# Myxococcus xanthus MXAN_2406 (Uncharacterized protein)

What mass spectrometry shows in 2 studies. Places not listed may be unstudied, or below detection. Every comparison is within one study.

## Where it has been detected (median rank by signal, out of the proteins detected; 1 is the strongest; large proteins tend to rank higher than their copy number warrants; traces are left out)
* cultured cells [#2600 of 4300 (1 study)]

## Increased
* exponentially growing suspension cultures of Myxococcus xanthus DK1622 in CTT medium; mitomycin C (5 h) vs untreated: 1.6× (n=4)

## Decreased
* exponentially growing suspension cultures of Myxococcus xanthus DK1622 in CTT medium; ddiA deletion vs wild type: 1.8× (n=4)